TRMT10C (tRNA methyltransferase 10 homolog C), Homo sapiens [Q7L0Y3] (entries 1 to 296 of 890)

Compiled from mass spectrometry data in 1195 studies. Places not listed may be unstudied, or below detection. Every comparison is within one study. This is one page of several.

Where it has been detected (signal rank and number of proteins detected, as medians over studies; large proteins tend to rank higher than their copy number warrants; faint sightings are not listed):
• cultured breast cell line  no. 230 of 6900 (1 study)
• D283 Med cells  no. 450 of 9600 (1 study)
• KYSE-270 cells  no. 510 of 8300 (1 study)
• SNU-C5 cells (Homo sapiens with Escherichia coli)  no. 560 of 9100 (1 study)
• MDA-MB-231-LM2 cells  no. 440 of 5600 (1 study)
• SNU-C5 cells  no. 560 of 8000 (1 study)
• HaCaT cells (Homo sapiens with Human alphaherpesvirus 1)  no. 500 of 5800 (1 study)
• naive pluripotent stem cells  no. 450 of 4300 (1 study)
• 293T cells (Homo sapiens with Severe acute respiratory syndrome coronavirus 2)  no. 610 of 7600 (1 study)
• GSC456 glioblastoma stem cells  no. 590 of 7000 (1 study)
• proximal tubular epithelial cells  no. 600 of 6400 (1 study)
• N/TERT-1 keratinocytes  no. 640 of 6900 (1 study)
• bladder cancer cell lines  no. 540 of 4900 (1 study)
• JJN-3 cells  no. 720 of 8400 (1 study)
• glioblastoma primary cells  no. 450 of 3200 (1 study)
• NALM-6 cells  no. 720 of 8100 (1 study)
• MEL202 R625G-DEG cells  no. 710 of 7900 (1 study)
• KMS-34 cells  no. 550 of 4700 (1 study)
• MCF7 and T47D cells  no. 700 of 7400 (1 study)
• SCC-25 cells  no. 460 of 3300 (1 study)
• PSN1 cells  no. 790 of 8900 (1 study)
• 1321N1 cells  no. 870 of 11000 (1 study)
• cancer cell lines  no. 700 of 6900 (2 studies, 690 to 720)
• Huh7 cells (Homo sapiens with Severe acute respiratory syndrome coronavirus 2)  no. 650 of 5900 (2 studies, 570 to 720)
• lymphoma cell lines  no. 810 of 9100 (1 study)
• KM12SM cells  no. 700 of 6700 (1 study)
• prostate tumor orthograft (Homo sapiens with Mus musculus)  no. 460 of 3000 (1 study)
• ovarian clear cell carcinoma cells  no. 670 of 6100 (1 study)
• QBI-293 cells  no. 730 of 7000 (1 study)
• KM12 cells  no. 680 of 5500 (2 studies, 480 to 870)
• Flp-In T-REx 293 cells  no. 830 of 8300 (1 study)
• HSC-6 cells  no. 520 of 3200 (1 study)
• iPSC-derived neuronal cells  no. 810 of 7600 (1 study)
• 293T cells  no. 680 of 5400 (2 studies, 580 to 780)
• prostate cancer cells  no. 630 of 4500 (4 studies, 490 to 1400)
• PEO1 cells  no. 750 of 6300 (1 study)
• fibroblasts (Homo sapiens with Human betaherpesvirus 5)  no. 790 of 6900 (1 study)
• LM3 cells  no. 700 of 5300 (1 study)
• OCI-Ly1 cells  no. 860 of 7900 (1 study)
• occipital artery  no. 640 of 4200 (1 study)
• NB1 cells  no. 900 of 8300 (2 studies, 550 to 1300)
• Burkitt lymphoma tumor  no. 690 of 4900 (1 study)
• pancreatic cancer cells  no. 790 of 6300 (3 studies, 460 to 1300)
• SF188 cells  no. 540 of 2800 (1 study)
• HEK293T cells (Homo sapiens with Severe acute respiratory syndrome coronavirus 2)  no. 760 of 5200 (1 study)
• LS1034 cells  no. 940 of 7900 (1 study)
• A549 cells (Homo sapiens with Simian adenovirus Y25 with Severe acute respiratory syndrome coronavirus 2)  no. 850 of 6400 (1 study)
• NCI-H929 cells  no. 990 of 8500 (1 study)
• osteosarcoma cells  no. 900 of 7100 (1 study)
• giant cell tumor of bone cells  no. 900 of 7000 (1 study)
• iPSC-derived cardiac cells  no. 890 of 6800 (1 study)
• Caco-2 cells (Homo sapiens with Severe acute respiratory syndrome coronavirus 2)  no. 770 of 5100 (4 studies, 680 to 1500)
• THP-1 macrophages (Homo sapiens with Vaccinia virus)  no. 920 of 7200 (1 study)
• astrocytes (Homo sapiens with Human immunodeficiency virus 1 with Severe acute respiratory syndrome coronavirus 2)  no. 810 of 5600 (1 study)
• astrocytes (Homo sapiens with Severe acute respiratory syndrome coronavirus 2)  no. 820 of 5600 (1 study)
• LS180 cells  no. 1200 of 11000 (1 study)
• T2 cells  no. 760 of 4700 (1 study)
• cultured cancer cells  no. 1000 of 8300 (1 study)
• cardiac microtissue  no. 640 of 3300 (1 study)
• temporal artery  no. 720 of 4200 (1 study)
• embryonic stem cells  no. 940 of 7100 (6 studies, 540 to 1600)
• Huh7 cells (Homo sapiens with MERS coronavirus)  no. 930 of 6900 (1 study)
• imBMEP-A cells  no. 670 of 3500 (1 study)
• NCI-H23 cells  no. 830 of 5400 (2 studies, 300 to 1400)
• TEX cells  no. 940 of 6800 (1 study)
• U1 cells (Homo sapiens with Human immunodeficiency virus 1)  no. 910 of 6400 (1 study)
• tumor pericytes  no. 850 of 5600 (1 study)
• OMM2.3 cells  no. 660 of 3300 (1 study)
• SU.86.86 cells  no. 1000 of 7900 (1 study)
• kidney tubular epithelial cells  no. 1100 of 9200 (1 study)
• RH36 cells  no. 760 of 4300 (1 study)
• low-grade serous ovarian carcinoma cell lines  no. 860 of 5500 (1 study)
• PLB-985 cells  no. 900 of 5900 (1 study)
• Huh7 cells (Homo sapiens with SARS coronavirus)  no. 940 of 6500 (1 study)
• OV231 cells  no. 990 of 7200 (1 study)
• pancreatic tumor epithelium  no. 660 of 3200 (1 study)
• HK-2 cells (Homo sapiens with Severe acute respiratory syndrome coronavirus 2)  no. 780 of 4300 (1 study)
• KM12C cells  no. 990 of 6800 (1 study)
• cervical squamous cell carcinoma cells  no. 960 of 6300 (1 study)
• HLE-B3 cells  no. 830 of 4600 (1 study)
• Hep3B2.1-7 cells  no. 990 of 6600 (1 study)
• NBL-S cells  no. 760 of 3900 (1 study)
• HCCLM3 cells  no. 940 of 5800 (1 study)
• Calu-3 cells  no. 1100 of 7400 (2 studies, 620 to 1500)
• HBLAK cells  no. 610 of 2400 (1 study)
• SIG-M5 cells  no. 950 of 5800 (1 study)
• SK-MEL-147 cells  no. 1100 of 8000 (1 study)
• SK-N-BE(2) cells (Homo sapiens with Human alphaherpesvirus 3)  no. 940 of 5600 (1 study)
• HAP1 cells  no. 1100 of 7000 (12 studies, middle half 870 to 1500)
• BT-20 cells  no. 980 of 6000 (2 studies, 640 to 1300)
• RKO cells  no. 910 of 5200 (9 studies, middle half 770 to 1100)
• gastric cancer cell lines  no. 1100 of 7500 (1 study)
• SK-N-SH cells (Homo sapiens with Severe acute respiratory syndrome coronavirus 2)  no. 860 of 4600 (1 study)
• urothelial cells (Homo sapiens with BK polyomavirus)  no. 1100 of 7500 (1 study)
• HEL92.1.7 cells  no. 980 of 5800 (1 study)
• SET-2 cells  no. 990 of 5900 (1 study)
• 1BR3-hTERT cells  no. 1100 of 7400 (1 study)
• urothelial cells  no. 1100 of 7500 (1 study)
• SiHa cells (Homo sapiens with Human papillomavirus type 16)  no. 810 of 3900 (1 study)
• mobilized peripheral blood CD34+ cells  no. 1200 of 8300 (1 study)
• HL-60 cells  no. 960 of 5400 (5 studies, 720 to 1300)
• ME-1 cells  no. 1000 of 5800 (1 study)
• KG-1 cells  no. 1000 of 6000 (1 study)
• pluripotent stem cells  no. 990 of 5600 (1 study)
• RPMI-8226 cells  no. 1000 of 6200 (2 studies, 780 to 1300)
• RD cells (Homo sapiens with Enterovirus A71)  no. 670 of 2600 (1 study)
• EA.hy926 cells  no. 1200 of 7900 (2 studies, 1000 to 1300)
• Calu-3 cells (Homo sapiens with Severe acute respiratory syndrome coronavirus 2)  no. 1100 of 7400 (4 studies, 740 to 2000)
• TT cells  no. 1200 of 8100 (1 study)
• UT-7 cells  no. 1000 of 5900 (1 study)
• RC-K8 cells  no. 1200 of 7800 (1 study)
• BT-549 cells  no. 1000 of 5900 (4 studies, 630 to 1600)
• SH-SY5Y cells  no. 1100 of 7100 (15 studies, middle half 890 to 1400)
• HFFF-TERT fibroblasts (Homo sapiens with Human betaherpesvirus 5)  no. 1100 of 7000 (2 studies, 930 to 1400)
• iPSC-derived dopaminergic neurons  no. 1300 of 8800 (1 study)
• RD cells  no. 1200 of 7700 (2 studies, 870 to 1500)
• BT40 cells  no. 940 of 4600 (1 study)
• OVCAR-3 cells  no. 1200 of 7300 (3 studies, 310 to 1400)
• MFM223 and MDA-MB-231 cells  no. 1200 of 6900 (1 study)
• OCI cells  no. 750 of 2900 (1 study)
• MEG-01 cells  no. 1200 of 7300 (2 studies, 980 to 1400)
• SW620 cells  no. 1100 of 6500 (5 studies, 880 to 1200)
• neural stem cells  no. 1300 of 8400 (2 studies, 1200 to 1400)
• glioblastoma stem cells  no. 770 of 2900 (2 studies, 600 to 930)
• SW480 cells  no. 1200 of 6700 (8 studies, middle half 930 to 1600)
• iPSC-derived neural cells  no. 1300 of 8300 (1 study)
• MNT-1 cells  no. 1100 of 5800 (2 studies, 1000 to 1100)
• heart left ventricle  no. 1100 of 5500 (3 studies, 1000 to 1600)
• Huh7 cells  no. 1200 of 7000 (12 studies, middle half 940 to 1500)
• HPAC cells  no. 1100 of 6100 (1 study)
• induced pluripotent stem cells  no. 1200 of 7200 (19 studies, middle half 1100 to 1300)
• GP2d cells  no. 1100 of 6200 (1 study)
• RT-112 cells  no. 730 of 2600 (1 study)
• Panc-1 cells  no. 1100 of 5600 (8 studies, middle half 940 to 1300)
• SK-MEL-2 cells  no. 1200 of 6600 (1 study)
• HT-29 cells  no. 1200 of 7100 (6 studies, 820 to 1400)
• PL-21 cells  no. 1100 of 5700 (1 study)
• HEK293T cells  no. 1000 of 5100 (48 studies, middle half 790 to 1400)
• lymphoblastoid cells  no. 870 of 3600 (2 studies, 820 to 910)
• A375 cells  no. 1100 of 5900 (14 studies, middle half 810 to 1200)
• stem cell-derived cerebral organoids  no. 1100 of 5600 (1 study)
• COR-L24 cells  no. 1300 of 8500 (1 study)
• limbal epithelial stem cells  no. 930 of 4100 (1 study)
• KBM-7 cells  no. 1300 of 7500 (1 study)
• OKF6/TERT1 cells  no. 940 of 4100 (1 study)
• T-ALL cells  no. 1000 of 4800 (2 studies, 820 to 1200)
• A549-hACE2 cells (Homo sapiens with Severe acute respiratory syndrome coronavirus 2)  no. 1200 of 6700 (1 study)
• valve interstitial cells  no. 1300 of 7600 (1 study)
• EOL-1 cells  no. 1100 of 5900 (1 study)
• iPSC-derived cardiomyocytes  no. 1100 of 6000 (7 studies, 680 to 1800)
• A549-hACE2 cells  no. 1200 of 6700 (1 study)
• Merkel cell carcinoma xenograft tumor (Homo sapiens with Mus musculus)  no. 1500 of 11000 (1 study)
• PC-3 cells  no. 1100 of 5800 (10 studies, middle half 860 to 1300)
• SK-N-SH cells  no. 860 of 3300 (1 study)
• SNU-423 cells  no. 1200 of 6600 (1 study)
• MV4-11 cells  no. 1200 of 6300 (6 studies, 840 to 1900)
• Ewing sarcoma xenograft tumors (Homo sapiens with Mus musculus)  no. 1100 of 5600 (1 study)
• NT2-D1 cells  no. 1000 of 4800 (1 study)
• SW1990 cells  no. 1300 of 7000 (1 study)
• iPSC-derived neural stem cells  no. 580 of 1500 (1 study)
• B-ALL cells  no. 640 of 1800 (1 study)
• fibroblasts (Homo sapiens with human cytomegalovirus)  no. 1200 of 6600 (1 study)
• SD-1 cells  no. 1100 of 5700 (1 study)
• T24 cells  no. 1100 of 5700 (3 studies, 840 to 1300)
• PC-3 and PC-3M cells  no. 770 of 2600 (1 study)
• iPSC-derived microglia  no. 1200 of 6700 (2 studies, 850 to 1600)
• CHLA-266 cells  no. 790 of 2700 (1 study)
• HFFF2 cells (Homo sapiens with Human betaherpesvirus 5)  no. 1300 of 6800 (1 study)
• induced neurons  no. 1200 of 5900 (5 studies, 940 to 1400)
• HCT116 cells  no. 1100 of 5100 (34 studies, middle half 850 to 1300)
• MIA PaCa-2 cells  no. 1200 of 5600 (10 studies, middle half 990 to 1300)
• OCI-AML3 cells  no. 1000 of 4300 (3 studies, 980 to 1700)
• RS4;11 cells  no. 1200 of 5800 (1 study)
• LUHMES cells  no. 1100 of 4700 (2 studies, 840 to 1300)
• Expi293F cells  no. 900 of 3400 (1 study)
• A431/CCKBR cells  no. 920 of 3500 (1 study)
• BT12 cells  no. 750 of 2400 (1 study)
• NLF cells  no. 930 of 3600 (1 study)
• SKM-1 cells  no. 1200 of 6000 (1 study)
• iPSC-derived neurons  no. 1300 of 6800 (6 studies, 1100 to 1600)
• KG-1a cells  no. 1200 of 6000 (1 study)
• SK-MEL-28 cells  no. 1300 of 7000 (2 studies, 1200 to 1400)
• A549 cells (Homo sapiens with Influenza A virus)  no. 1300 of 7100 (4 studies, 1000 to 1500)
• U2OS cells  no. 1100 of 4800 (20 studies, middle half 740 to 1400)
• iPSC-derived neural stem cells (Homo sapiens with Zika virus)  no. 610 of 1500 (1 study)
• leukemic stem/progenitor cells  no. 1400 of 7800 (1 study)
• BE(2)-C cells  no. 1200 of 5400 (2 studies, 910 to 1400)
• HaCaT cells  no. 1100 of 4900 (6 studies, 420 to 1600)
• trophoblast stem cells  no. 1100 of 5200 (2 studies, 850 to 1400)
• A375R cells  no. 1200 of 5600 (1 study)
• SUM159PT cells  no. 1200 of 5600 (5 studies, 610 to 1600)
• JSQ-3 cells  no. 920 of 3300 (1 study)
• BLM cells  no. 1400 of 7700 (1 study)
• CD4+ CAR-T cells  no. 1200 of 5100 (1 study)
• HEK293 cells  no. 1200 of 6000 (47 studies, middle half 1000 to 1500)
• cytotrophoblast progenitor cells  no. 870 of 2900 (1 study)
• U937 cells  no. 1200 of 5400 (6 studies, 990 to 1300)
• MM6 cells  no. 1200 of 5900 (1 study)
• iPS cells  no. 940 of 3400 (5 studies, 600 to 1500)
• A431 cells  no. 1300 of 6200 (4 studies, 1100 to 1400)
• HPNE cells  no. 1100 of 4900 (1 study)
• H460 cells  no. 1100 of 4800 (2 studies, 960 to 1300)
• SK-N-SH cells (Homo sapiens with Japanese encephalitis virus)  no. 920 of 3200 (1 study)
• SK-N-SH cells (Homo sapiens with West Nile virus)  no. 920 of 3200 (1 study)
• blastocyst  no. 1200 of 5800 (1 study)
• A549 cells (Homo sapiens with Human adenovirus C serotype 5)  no. 1200 of 5600 (1 study)
• MD55A3 cells  no. 1400 of 7700 (1 study)
• HEL cells  no. 1200 of 5500 (1 study)
• pericytes  no. 1300 of 6500 (1 study)
• A549 cells  no. 1300 of 6200 (29 studies, middle half 1100 to 1700)
• MCF-7 cells  no. 1200 of 4800 (28 studies, middle half 980 to 1500)
• OCI-AML2 cells  no. 1200 of 5200 (2 studies, 1000 to 1400)
• liver spheroids  no. 1300 of 5900 (1 study)
• Hs 578T cells  no. 1200 of 5600 (2 studies, 980 to 1500)
• MDA-MB-468 cells  no. 1200 of 5600 (5 studies, 400 to 1600)
• WaGa cells (Homo sapiens with Merkel cell polyomavirus)  no. 1100 of 4200 (1 study)
• acute myeloid leukemia cells  no. 1100 of 4300 (1 study)
• embryoid bodies  no. 1400 of 7200 (1 study)
• CuFi-5 cells  no. 1000 of 3700 (1 study)
• pancreatic duct-like organoids  no. 1200 of 5200 (2 studies, 1000 to 1400)
• VCaP cells  no. 1300 of 6300 (2 studies, 1200 to 1500)
• OCI-AML5 cells  no. 1300 of 5900 (1 study)
• K562 cells  no. 1300 of 5900 (23 studies, middle half 900 to 1500)
• HEK293A cells  no. 1100 of 4400 (1 study)
• soleus muscle  no. 1200 of 4700 (2 studies, 820 to 1500)
• THP-1 cells (Homo sapiens with Semliki Forest virus)  no. 1200 of 4900 (1 study)
• organotypic epidermis  no. 1400 of 6700 (1 study)
• NIH:OVCAR-3 cells  no. 1200 of 4900 (1 study)
• MM.1S cells  no. 1300 of 5600 (8 studies, middle half 1000 to 1600)
• DLD-1 cells  no. 1100 of 4200 (8 studies, middle half 1100 to 1200)
• SCC13 cells  no. 1100 of 4400 (1 study)
• SK-MEL-239 cells  no. 1200 of 4700 (1 study)
• Mono-Mac-6 cells  no. 1300 of 6000 (1 study)
• 22Rv1 cells  no. 1200 of 5100 (8 studies, middle half 850 to 1600)
• U-87 MG cells  no. 1200 of 5200 (4 studies, 1000 to 1600)
• iPSC-derived neural stem cells (Homo sapiens with Dengue virus)  no. 660 of 1500 (1 study)
• MelJuSo cells  no. 1200 of 5000 (2 studies, 800 to 1600)
• retinal pigment epithelium  no. 1500 of 7100 (1 study)
• colon organoids  no. 1300 of 5400 (2 studies, 1100 to 1400)
• pericytes (Homo sapiens with Severe acute respiratory syndrome coronavirus 2)  no. 1400 of 6500 (1 study)
• neuroblastoma cells  no. 900 of 2700 (2 studies, 700 to 1100)
• right atrium  no. 1300 of 5200 (2 studies)
• hTERT RPE-1 cells  no. 1500 of 7100 (3 studies, 820 to 3100)
• HepG2 cells  no. 1400 of 6000 (20 studies, middle half 1100 to 1800)
• HSMM-C3 cells  no. 1100 of 4100 (1 study)
• MOLM-13 cells  no. 1300 of 5800 (3 studies, 1300 to 1700)
• neurons  no. 1300 of 5800 (1 study)
• induced hepatocytes  no. 1400 of 5900 (1 study)
• differentiated neural progenitor cells  no. 1400 of 5900 (1 study)
• AGS cells  no. 1300 of 5300 (3 studies, 850 to 1900)
• T-REx-293 cells  no. 1500 of 7100 (2 studies, 1300 to 1600)
• trophectoderm-like cells  no. 1600 of 8600 (1 study)
• pericytes (Homo sapiens with Human immunodeficiency virus 1 with Severe acute respiratory syndrome coronavirus 2)  no. 1400 of 6500 (1 study)
• PEER cells  no. 1000 of 3400 (1 study)
• WM239A cells  no. 1500 of 7200 (1 study)
• T47D cells  no. 1200 of 4300 (8 studies, middle half 990 to 1300)
• mesangial cells  no. 1500 of 6800 (1 study)
• HD-MB03 cells  no. 1200 of 4300 (2 studies)
• neural progenitor cells  no. 1500 of 7300 (3 studies, 970 to 1700)
• GAMG cells  no. 1500 of 7000 (2 studies)
• 1411H cells  no. 820 of 2100 (1 study)
• AML cells  no. 1400 of 5800 (4 studies, 980 to 1800)
• renal proximal tubular epithelial cells  no. 1600 of 7500 (1 study)
• A549 cells (Homo sapiens with Severe acute respiratory syndrome coronavirus 2)  no. 1200 of 4100 (4 studies, 750 to 2000)
• NCI-H660 cells  no. 1800 of 9500 (1 study)
• renal proximal tubular epithelial cells (Homo sapiens with BK polyomavirus)  no. 1600 of 7500 (1 study)
• HMC3 cells  no. 1600 of 8100 (2 studies, 1400 to 1900)
• germinal vesicle oocytes  no. 1400 of 6000 (1 study)
• NCI-H1975 cells  no. 1400 of 5500 (2 studies, 1100 to 1700)
• SW480 and SW620 cells  no. 1100 of 3700 (1 study)
• MCF10A cells  no. 1200 of 4500 (10 studies, middle half 790 to 1300)
• Jurkat cells  no. 1400 of 5900 (18 studies, middle half 970 to 1800)
• SK-N-BE(2)-C cells  no. 1300 of 4700 (1 study)
• endometrium  no. 1200 of 4000 (1 study)
• SK-N-BE(2) cells  no. 1500 of 6600 (2 studies, 1100 to 1900)
• CD34+ hematopoietic stem/progenitor cells  no. 1600 of 7000 (1 study)
• osteoblasts  no. 1600 of 7100 (1 study)
• left atrium  no. 1400 of 5300 (1 study)
• K029A cells  no. 1500 of 6600 (1 study)
• BT-474 cells  no. 1400 of 5800 (4 studies, 330 to 1700)
• MO3.13 cells  no. 1100 of 3200 (1 study)
• BPH1 cells  no. 750 of 1600 (1 study)
• OMM2.5 cells  no. 1100 of 3400 (1 study)
• Kasumi-1 cells  no. 1300 of 4500 (3 studies, 980 to 1300)
• iPSC-derived myoblasts  no. 1400 of 5700 (1 study)
• C-28/I2 cells  no. 1200 of 3800 (1 study)
• H441 cells  no. 1700 of 7600 (3 studies, 1200 to 2700)
• SK-BR-3 cells  no. 1400 of 5700 (2 studies, 430 to 2400)
• Panc 10.05 cells  no. 1400 of 5500 (1 study)
• double-positive cells  no. 1400 of 5800 (1 study)
• VM-Cub-1 cells  no. 940 of 2400 (1 study)
• P12-ICHIKAWA cells  no. 1100 of 3300 (1 study)
• LNCaP cells  no. 1400 of 5000 (8 studies, middle half 1200 to 1600)
• ML-2 cells  no. 1500 of 5800 (1 study)
• ERα-CALUX cells  no. 1300 of 4700 (1 study)
• H4 cells  no. 1400 of 5100 (1 study)